# Macaca mulatta FBLN5 Fibulin-5

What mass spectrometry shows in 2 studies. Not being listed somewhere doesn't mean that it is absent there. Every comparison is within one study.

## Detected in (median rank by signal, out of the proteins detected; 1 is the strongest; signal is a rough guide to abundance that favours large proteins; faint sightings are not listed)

• aortic arch	no. 35 of 4800 (1 study)
• carotid artery	no. 51 of 4500 (1 study)
• uterus	no. 120 of 4800 (1 study)
• femoral vein	no. 130 of 3300 (1 study)
• lung	no. 180 of 6200 (1 study)
• femoral artery	no. 150 of 3500 (1 study)
• skin of back	no. 280 of 5300 (1 study)
• fallopian tube	no. 320 of 6400 (1 study)
• facial skin	no. 360 of 3400 (1 study)
• cerebrospinal fluid	no. 170 of 750 (1 study)
• ovary	no. 540 of 4400 (1 study)
• cecum	no. 690 of 6500 (1 study)
• stomach	no. 760 of 6600 (1 study)
• ileocecum	no. 840 of 5300 (1 study)
• spleen	no. 980 of 6400 (1 study)
• thyroid gland	no. 920 of 5000 (1 study)
• adrenal gland	no. 1100 of 7100 (1 study)
• heart	no. 1000 of 3300 (1 study)
• duodenum	no. 1900 of 5900 (1 study)
• skeletal muscle	no. 1200 of 2000 (1 study)
• kidney	no. 2800 of 5900 (1 study)
• thymus	no. 3000 of 6800 (1 study)
• pancreas	no. 2800 of 5300 (1 study)
• liver	no. 3300 of 4900 (1 study)
• pituitary gland	no. 5000 of 7200 (1 study)

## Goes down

• femoral artery of female rhesus macaques | elderly (23-27 years) vs juvenile (3 years) | 4.4-fold (n=4)